**Glycine max LOC100806914 – AP-4 complex subunit epsilon**

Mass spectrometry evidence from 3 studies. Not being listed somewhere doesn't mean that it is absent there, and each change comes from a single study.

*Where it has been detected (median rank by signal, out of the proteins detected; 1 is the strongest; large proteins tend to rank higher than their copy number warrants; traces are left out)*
root | #2100 of 5500 (1 study)
radicle | #2000 of 3100 (1 study)
leaf | #4200 of 7200 (1 study)

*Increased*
flooding (2 days) vs non-flooded, in wild type, in roots including hypocotyl of 4-day-old soybean seedlings, cultivar Enrei: 1.6× (n=3)